**Tff2 (Trefoil factor 2), Mus musculus [Q03404]**

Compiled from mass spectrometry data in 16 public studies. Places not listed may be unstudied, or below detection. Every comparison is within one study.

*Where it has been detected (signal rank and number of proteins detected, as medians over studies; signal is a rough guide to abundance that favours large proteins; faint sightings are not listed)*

* feces: no. 35 of 140 (1 study)
* feces (Mus musculus with microbial community): no. 45 of 170 (1 study)
* saliva: no. 200 of 2700 (1 study)
* urine: no. 140 of 500 (4 studies, 35 to 490)
* feces (microbial community with Mus musculus): no. 120 of 310 (1 study)
* gastric epithelial cells: no. 670 of 4400 (1 study)
* Hepa 1-6 cells: no. 820 of 4500 (1 study)
* pancreas: no. 1100 of 7900 (1 study)
* stomach: no. 2000 of 8000 (2 studies, 360 to 3700)
* cecal contents (microbial community with Mus musculus): no. 1200 of 1800 (1 study)
* intestine: no. 3400 of 8000 (1 study)
* hepatoma cells: no. 4700 of 8600 (1 study)

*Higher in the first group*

* high-fat diet vs control diet [faeces of mice]: 3× (n=9)
* 24 h 2D culture of primary hepatocytes vs whole liver [primary hepatocytes isolated from liver of adult male C57BL/6NTac mice and 2D-cultured vs liver of adult male C57BL/6NTac mice]: quantified only in Cultured 24 h (n=8)
* 2 weeks of hormone pellet vs before treatment [urine of mice]: 2× (n=8)

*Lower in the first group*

* 2'-fucosyllactose supplementation vs none, both on a high-fat diet [faeces of mice]: 2.9× (n=9)
* DEN-induced tumor vs nontumor tissue of DEN-treated mice [mitochondria isolated from liver of adult C3H/HeJ mice]: 2.6× (n=9)
* Pou2f3 knockout vs wild type, females [pilocarpine-stimulated saliva of 8-week-old female C57BL/6J mice]: 5.8× (n=8)